DYNC1I2 – Cytoplasmic dynein 1 intermediate chain 2, Bos taurus [Q0III3]

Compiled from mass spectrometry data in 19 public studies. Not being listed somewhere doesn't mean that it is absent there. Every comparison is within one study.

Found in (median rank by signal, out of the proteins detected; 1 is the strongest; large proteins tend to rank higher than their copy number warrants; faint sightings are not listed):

8-12 cell embryo | #290 of 1600 (1 study)
arcuate nucleus | #490 of 4300 (1 study)
skeletal muscle | #280 of 940 (1 study)
4-6 cell embryo | #380 of 1600 (1 study)
embryo | #480 of 1700 (1 study)
anterior pituitary | #710 of 3800 (1 study)
testis | #770 of 4400 (1 study)
oocytes | #350 of 700 (2 studies, 300 to 400)
kidney | #1100 of 5200 (1 study)
rumen epithelium | #890 of 3000 (1 study)
granulosa cells | #1300 of 4100 (1 study)
cumulus cells | #970 of 2100 (1 study)
blastocyst | #1000 of 2200 (2 studies, 940 to 1200)
corpus luteum | #950 of 1700 (1 study)
myoblasts | #1800 of 4800 (1 study)
MDBK cells (Bos taurus with Caprine alphaherpesvirus 1) | #2000 of 3100 (1 study)
MDBK cells | #2100 of 3100 (1 study)
submandibular gland | #2200 of 3100 (1 study)

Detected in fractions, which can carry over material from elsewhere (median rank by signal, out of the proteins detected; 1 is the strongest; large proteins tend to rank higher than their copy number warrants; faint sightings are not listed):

oviduct, decellularized extracellular matrix | #240 of 2500 (1 study)
ovarian cortex, decellularized extracellular matrix | #240 of 1900 (1 study)
endometrium, decellularized extracellular matrix | #260 of 1900 (1 study)
ovarian medulla, decellularized extracellular matrix | #290 of 2200 (1 study)
uterine fluid, extracellular vesicles | #340 of 1200 (1 study)